Mphosph10 U3 small nucleolar ribonucleoprotein protein MPP10, Rattus norvegicus

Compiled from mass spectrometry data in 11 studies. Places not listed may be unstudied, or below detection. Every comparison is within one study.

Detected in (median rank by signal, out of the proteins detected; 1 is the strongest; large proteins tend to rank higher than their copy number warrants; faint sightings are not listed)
* R28 cells: #780 of 4200 (1 study)
* INS-1 cells: #2300 of 5000 (1 study)
* heart primordium: #2800 of 7200 (1 study)
* cardiomyocytes: #2400 of 4000 (1 study)
* atrial cardiomyocytes: #2900 of 4400 (1 study)
* primitive heart tube: #3700 of 7100 (1 study)
* INS-1E cells: #4800 of 10000 (1 study)
* NR8383 cells: #4000 of 6000 (1 study)
* bone marrow mesenchymal stromal cells: #4700 of 7300 (1 study)

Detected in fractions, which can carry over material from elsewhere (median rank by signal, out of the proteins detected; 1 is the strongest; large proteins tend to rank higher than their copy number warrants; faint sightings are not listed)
* INS-1E cells, nucleus: #1200 of 9300 (1 study)

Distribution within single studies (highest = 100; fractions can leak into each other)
* fractions of INS-1E cells: nucleus 100, membranes 10, whole 8

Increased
* bile acid diet (1% w/w, 10 days) vs control diet, in colonic epithelial cells isolated from male Wistar Munich rats: 1.4× (n=5)
* 24 h after oleic acid vs before treatment, in lung tissue of rats: 1.6× (n=3)
* Tbx18 transduction vs GFP transduction, in neonatal rat ventricular myocytes in culture: 1.4× (n=5)

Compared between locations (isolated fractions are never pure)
* nucleus vs total lysate, in Rattus norvegicus INS-1E cells: 12× higher (n=3)